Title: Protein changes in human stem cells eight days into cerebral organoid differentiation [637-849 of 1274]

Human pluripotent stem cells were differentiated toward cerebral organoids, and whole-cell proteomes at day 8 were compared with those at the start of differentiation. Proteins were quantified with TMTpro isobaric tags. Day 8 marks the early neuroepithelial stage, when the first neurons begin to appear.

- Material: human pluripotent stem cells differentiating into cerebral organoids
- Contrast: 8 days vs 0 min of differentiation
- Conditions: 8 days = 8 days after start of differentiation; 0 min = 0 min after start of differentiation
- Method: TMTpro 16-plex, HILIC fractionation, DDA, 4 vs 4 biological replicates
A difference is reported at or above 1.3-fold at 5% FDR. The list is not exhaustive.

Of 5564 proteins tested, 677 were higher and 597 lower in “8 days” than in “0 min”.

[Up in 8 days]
Band 4.1-like protein 1 (EPB41L1): 1.6x; Nuclear prelamin A recognition factor (NARF): 1.6x; Histone H1.3 (H1-3): 1.6x; 1,4-alpha-glucan-branching enzyme (GBE1): 1.6x; Serine/threonine-protein kinase OSR1 (OXSR1): 1.6x; Hepatoma-derived growth factor-related protein 3 (HDGFL3): 1.5x; Lymphokine-activated killer T-cell-originated protein kinase (PBK): 1.5x; Zinc finger protein 219 (ZNF219): 1.5x; Thioredoxin-related transmembrane protein 4 (TMX4): 1.5x; Heterogeneous nuclear ribonucleoprotein R (HNRNPR): 1.5x; Serine/threonine-protein kinase Nek1 (NEK1): 1.5x; TBC1 domain family member 9B (TBC1D9B): 1.5x; Serine/threonine-protein kinase PAK 2 (PAK2): 1.5x; LIM domain-containing protein 2 (LIMD2): 1.5x; Zinc finger protein Rlf (RLF): 1.5x; Quinone oxidoreductase-like protein 1 (CRYZL1): 1.5x; Serine hydrolase RBBP9 (RBBP9): 1.5x; Cytosolic purine 5'-nucleotidase (NT5C2): 1.5x; Integrator complex assembly factor WDR73 (WDR73): 1.5x; Rap1 GTPase-GDP dissociation stimulator 1 (RAP1GDS1): 1.5x; Zinc finger protein 22 (ZNF22): 1.5x.
cAMP-dependent protein kinase catalytic subunit alpha (PRKACA): 1.5x; Serine/threonine-protein kinase Nek9 (NEK9): 1.5x; Zinc finger protein 646 (ZNF646): 1.5x; Lysosome membrane protein 2 (SCARB2): 1.5x; Glycylpeptide N-tetradecanoyltransferase 2 (NMT2): 1.5x; Mediator of RNA polymerase II transcription subunit 17 (MED17): 1.5x; L-aminoadipate-semialdehyde dehydrogenase-phosphopantetheinyl transferase (AASDHPPT): 1.5x; Cathepsin Z (CTSZ): 1.5x; TGF-beta-activated kinase 1 and MAP3K7-binding protein 2 (TAB2): 1.5x; Phosphatidate cytidylyltransferase 2 (CDS2): 1.5x; Endoribonuclease Dicer (DICER1): 1.5x; Cohesin subunit SA-1 (STAG1): 1.5x; 5'-AMP-activated protein kinase subunit beta-1 (PRKAB1): 1.5x; Zinc finger protein 618 (ZNF618): 1.5x; Multiple PDZ domain protein (MPDZ): 1.5x; Coiled-coil domain-containing protein 9 (CCDC9): 1.5x; Histone-lysine N-methyltransferase NSD2 (NSD2): 1.5x; Serine/arginine-rich splicing factor 12 (SRSF12): 1.5x; KH domain-containing, RNA-binding, signal transduction-associated protein 3 (KHDRBS3): 1.5x; Pyridoxal phosphate homeostasis protein (PLPBP): 1.5x; Serine protease HTRA2, mitochondrial (HTRA2): 1.5x.
Forkhead box protein K2 (FOXK2): 1.5x; Cytosolic iron-sulfur assembly component 3 (CIAO3): 1.5x; COMM domain-containing protein 9 (COMMD9): 1.5x; Protein IMPACT (IMPACT): 1.5x; Telomeric repeat-binding factor 2-interacting protein 1 (TERF2IP): 1.5x; Transcription factor JunD (JUND): 1.5x; Methyl-CpG-binding protein 2 (MECP2): 1.5x; Protein phosphatase 1A (PPM1A): 1.5x; Cell surface hyaluronidase CEMIP2 (CEMIP2): 1.5x; CD276 antigen (CD276): 1.5x; Kinase D-interacting substrate of 220 kDa (KIDINS220): 1.5x; Acylphosphatase-1 (ACYP1): 1.5x; Lethal(2) giant larvae protein homolog 1 (LLGL1): 1.5x; Cyclin-dependent kinase 2 (CDK2): 1.5x; Transducin-like enhancer protein 1 (TLE1): 1.5x; Glutathione S-transferase C-terminal domain-containing protein (GSTCD): 1.5x; Quinone oxidoreductase (CRYZ): 1.5x; Adenosylhomocysteinase 3 (AHCYL2): 1.5x; Rootletin (CROCC): 1.5x; Bromodomain adjacent to zinc finger domain protein 1A (BAZ1A): 1.5x; Neurabin-1 (PPP1R9A): 1.5x.
Inactive hydroxysteroid dehydrogenase-like protein 1 (HSDL1): 1.5x; ADP-ribosylation factor-like protein 3 (ARL3): 1.5x; GDP-fucose protein O-fucosyltransferase 2 (POFUT2): 1.5x; Hepatoma-derived growth factor (HDGF): 1.5x; Adhesion G protein-coupled receptor L2 (ADGRL2): 1.5x; Vacuolar protein-sorting-associated protein 36 (VPS36): 1.5x; ATP-dependent DNA helicase PIF1 (PIF1): 1.5x; Deoxycytidylate deaminase (DCTD): 1.5x; Zinc finger protein 185 (ZNF185): 1.5x; Centrosomal protein of 170 kDa (CEP170): 1.5x; Protein NEDD1 (NEDD1): 1.5x; Phosphopentomutase (PGM2): 1.5x; Phosphomevalonate kinase (PMVK): 1.5x; Alpha-N-acetylgalactosaminidase (NAGA): 1.5x; SURP and G-patch domain-containing protein 2 (SUGP2): 1.5x; Collagen alpha-1(XVIII) chain (COL18A1): 1.5x; Beta-centractin (ACTR1B): 1.5x; TP53-binding protein 1 (TP53BP1): 1.5x; ERI1 exoribonuclease 3 (ERI3): 1.5x; ATPase family AAA domain-containing protein 2B (ATAD2B): 1.5x; Cilia- and flagella-associated protein 20 (CFAP20): 1.5x.
Phosphatidylinositol 4-phosphate 3-kinase C2 domain-containing subunit beta (PIK3C2B): 1.5x; SPARC (SPARC): 1.5x; Eukaryotic translation initiation factor 4E-binding protein 1 (EIF4EBP1): 1.5x; Serpin B6 (SERPINB6): 1.5x; Interferon-inducible double-stranded RNA-dependent protein kinase activator A (PRKRA): 1.5x; Xyloside xylosyltransferase 1 (XXYLT1): 1.5x; Chromobox protein homolog 1 (CBX1): 1.5x; NADH-cytochrome b5 reductase 1 (CYB5R1): 1.5x; Ubiquitin-like modifier-activating enzyme 1 (UBA1): 1.5x; Melanoma-associated antigen D2 (MAGED2): 1.5x; Dedicator of cytokinesis protein 11 (DOCK11): 1.5x; 26S proteasome non-ATPase regulatory subunit 10 (PSMD10): 1.5x; UMP-CMP kinase (CMPK1): 1.5x; Ras-related protein Ral-B (RALB): 1.5x; Neuronal-specific septin-3 (SEPTIN3): 1.5x; Alpha-(1,6)-fucosyltransferase (FUT8): 1.5x; Polypyrimidine tract-binding protein 2 (PTBP2): 1.5x; Tomoregulin-1 (TMEFF1): 1.5x; Choline transporter-like protein 2 (SLC44A2): 1.5x; Cell adhesion molecule 4 (CADM4): 1.5x; Microtubule-associated protein 1 light chain 3 beta (MAP1LC3B/MAP1LC3B2): 1.5x.
Echinoderm microtubule-associated protein-like 1 (EML1): 1.5x; Breast cancer anti-estrogen resistance protein 1 (BCAR1): 1.5x.

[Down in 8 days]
Formin-binding protein 1-like (FNBP1L): 1.4x; Keratin, type II cytoskeletal 8 (KRT8): 1.4x; Nuclear factor erythroid 2-related factor 3 (NFE2L3/NFE2): 1.4x; Mitochondrial import inner membrane translocase subunit Tim13 (TIMM13): 1.4x; Pseudouridylate synthase RPUSD4, mitochondrial (RPUSD4): 1.4x; Flavin reductase (NADPH) (BLVRB): 1.4x; Denticleless protein homolog (DTL): 1.4x; Pumilio homolog 3 (PUM3): 1.4x; Fatty acid-binding protein 5 (FABP5): 1.4x; Ribosomal RNA processing protein 1 homolog A (RRP1): 1.4x; WD repeat-containing protein 75 (WDR75): 1.4x; U3 small nucleolar RNA-associated protein 4 homolog (UTP4): 1.4x; Suppressor of SWI4 1 homolog (PPAN): 1.4x; Endoplasmic reticulum membrane protein complex subunit 7 (EMC7): 1.4x; 3-ketoacyl-CoA thiolase, mitochondrial (ACAA2): 1.4x; Translation initiation factor eIF2 assembly protein (CDC123): 1.4x.
U3 small nucleolar RNA-associated protein 15 homolog (UTP15): 1.4x; Sal-like protein 4 (SALL4): 1.4x; Golgi phosphoprotein 3-like (GOLPH3L): 1.4x; Nucleoplasmin-3 (NPM3): 1.4x; E3 ubiquitin-protein ligase Topors (TOPORS): 1.4x; Probable ATP-dependent RNA helicase DDX27 (DDX27): 1.4x; AMMECR1-like protein (AMMECR1L): 1.4x; Cdc42-interacting protein 4 (TRIP10): 1.4x; Peroxisomal acyl-coenzyme A oxidase 1 (ACOX1): 1.4x; Magnesium transporter MRS2 homolog, mitochondrial (MRS2): 1.4x; Calponin-1 (CNN1): 1.4x; Ribosome biogenesis protein WDR12 (WDR12): 1.4x; 6-phosphofructo-2-kinase/fructose-2,6-bisphosphatase 2 (PFKFB2): 1.4x; Transketolase (TKT): 1.4x; WD repeat-containing protein 46 (WDR46): 1.4x; Aurora kinase B (AURKB): 1.4x.
Kinesin-like protein KIF11 (KIF11): 1.4x; Protocadherin Fat 1 (FAT1): 1.4x; Protein FAM210A (FAM210A): 1.4x; Integrin alpha-6 (ITGA6): 1.4x; Mitochondrial import receptor subunit TOM5 homolog (TOMM5): 1.4x; Solute carrier family 12 member 9 (SLC12A9): 1.4x; Monocarboxylate transporter 1 (SLC16A1): 1.4x; ATP-dependent RNA helicase DDX18 (DDX18): 1.4x; Protein transport protein Sec24D (SEC24D): 1.4x; Golgi membrane protein 1 (GOLM1): 1.4x; Thioredoxin domain-containing protein 9 (TXNDC9): 1.4x; Neurochondrin (NCDN): 1.4x; Protein Niban 2 (NIBAN2): 1.4x; DNA-directed RNA polymerase, mitochondrial (POLRMT): 1.4x; Fatty acid synthase (FASN): 1.4x; Nucleolar protein 11 (NOL11): 1.4x.
Anosmin-1 (ANOS1): 1.4x; WD repeat-containing protein 1 (WDR1): 1.4x; U3 small nucleolar ribonucleoprotein protein MPP10 (MPHOSPH10): 1.4x; Enoyl-CoA delta isomerase 2 (ECI2): 1.4x; Sodium- and chloride-dependent creatine transporter 1 (SLC6A8): 1.4x; Tetraspanin-6 (TSPAN6): 1.4x; 28S rRNA (cytosine(4447)-C(5))-methyltransferase (NOP2): 1.4x; GRB10-interacting GYF protein 1 (GIGYF1): 1.4x; Small ribosomal subunit protein eS21 (RPS21): 1.4x; Probable U3 small nucleolar RNA-associated protein 11 (UTP11): 1.4x; G2/mitotic-specific cyclin-B2 (CCNB2): 1.4x; Peroxisomal multifunctional enzyme type 2 (HSD17B4): 1.4x; Ribosome biogenesis protein SLX9 homolog (SLX9): 1.4x; Alpha-galactosidase A (GLA): 1.4x; Ephrin type-A receptor 4 (EPHA4): 1.4x; Coiled-coil and C2 domain-containing protein 1A (CC2D1A): 1.4x.
Ribosomal protein eL22-like (RPL22L1): 1.4x; Serine/threonine-protein kinase VRK2 (VRK2): 1.4x; Cortactin-binding protein 2 (CTTNBP2): 1.4x; ATP-dependent RNA helicase DHX33 (DHX33): 1.4x; Phosphatidylinositol 3,4,5-trisphosphate-dependent Rac exchanger 2 protein (PREX2): 1.4x; Uncharacterized protein C11orf98 (C11orf98): 1.4x; Ras GTPase-activating-like protein IQGAP1 (IQGAP1): 1.4x; Synaptophysin-like protein 1 (SYPL1): 1.4x; Carbonyl reductase [NADPH] 1 (CBR1): 1.4x; Interferon-induced, double-stranded RNA-activated protein kinase (EIF2AK2): 1.4x; Uracil-DNA glycosylase (UNG): 1.4x; H/ACA ribonucleoprotein complex non-core subunit NAF1 (NAF1): 1.4x; Coiled-coil domain-containing protein 86 (CCDC86): 1.4x; Keratin, type I cytoskeletal 19 (KRT19): 1.4x; Basal cell adhesion molecule (BCAM): 1.4x; Dual specificity protein phosphatase 16 (DUSP16): 1.4x.
Protein kinase C delta type (PRKCD): 1.4x; Isocitrate dehydrogenase [NAD] subunit alpha, mitochondrial (IDH3A): 1.4x; Tricarboxylate transport protein, mitochondrial (SLC25A1): 1.4x; Cingulin (CGN): 1.4x; WD repeat-containing protein 74 (WDR74): 1.4x; Claspin (CLSPN): 1.4x; Ras-related protein Rab-3A (RAB3A): 1.4x; Ribosomal RNA processing protein 36 homolog (RRP36): 1.4x; E3 ubiquitin-protein ligase HECTD1 (HECTD1): 1.4x; Alpha-1,3-mannosyl-glycoprotein 2-beta-N-acetylglucosaminyltransferase (MGAT1): 1.4x; Angio-associated migratory cell protein (AAMP): 1.4x; RNA-binding protein NOB1 (NOB1): 1.4x; Ras-related protein Rab-9A (RAB9A): 1.4x; Large subunit GTPase 1 homolog (LSG1): 1.4x; A-kinase anchor protein 1, mitochondrial (AKAP1): 1.4x; Deoxyuridine 5'-triphosphate nucleotidohydrolase, mitochondrial (DUT): 1.4x.
Ribonucleoside-diphosphate reductase subunit M2 (RRM2): 1.4x; FMR1-interacting protein NUFIP2 (NUFIP2): 1.4x; Cystathionine beta-synthase (CBS): 1.4x; Aldehyde dehydrogenase X, mitochondrial (ALDH1B1): 1.4x; Midasin (MDN1): 1.4x; Annexin A5 (ANXA5): 1.4x; BolA-like protein 2 (BOLA2): 1.4x; Transcription intermediary factor 1-alpha (TRIM24): 1.4x; Acetyl-CoA carboxylase 1 (ACACA): 1.4x; Glypican-4 (GPC4): 1.4x.